Title: PA1640 – PNPLA domain-containing protein, Pseudomonas aeruginosa

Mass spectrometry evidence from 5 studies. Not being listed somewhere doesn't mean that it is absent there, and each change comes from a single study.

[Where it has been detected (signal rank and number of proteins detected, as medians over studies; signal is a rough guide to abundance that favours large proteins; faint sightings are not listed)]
* cultured cells (Pseudomonas aeruginosa with Pseudomonas phage WCHPA-P1); no. 1700 of 3400 (1 study)
* cultured cells; no. 1900 of 3800 (4 studies, 1700 to 2500)

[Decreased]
* Pseudomonas aeruginosa clinical isolate LESB58 grown in cation-adjusted Mueller-Hinton broth | carbenicillin (4 h) vs untreated 4 h control | 1.5× (n=4)

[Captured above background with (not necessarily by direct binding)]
* streptavidin enrichments of D3 probe-labelled proteins from Pseudomonas aeruginosa PAO1 cells | 20 µM D3 probe enrichment vs DMSO | 3.1× (n=4)
* streptavidin enrichments of D3 probe-labelled proteins from Pseudomonas aeruginosa PAO1 cells | 50 µM D3 probe enrichment vs DMSO | 5.3× (n=4)
* streptavidin enrichments of D3 probe-labelled proteins from Pseudomonas aeruginosa PAO1 cells | 100 µM D3 probe enrichment vs DMSO | 6.2× (n=4)
* streptavidin enrichments of D3 probe-labelled proteins from Pseudomonas aeruginosa PAO1 cells | 10 µM D3 probe enrichment vs DMSO | 8.4× (n=4)